Title: Daphnia magna APZ42_013182 (UDP-glucuronosyltransferase)

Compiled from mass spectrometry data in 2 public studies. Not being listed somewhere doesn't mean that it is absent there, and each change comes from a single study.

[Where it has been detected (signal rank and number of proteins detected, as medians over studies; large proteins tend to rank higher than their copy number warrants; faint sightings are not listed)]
• gut [no. 650 of 5000 (1 study)]
• whole body [no. 1600 of 4400 (1 study)]
• whole organism [no. 1500 of 2300 (1 study)]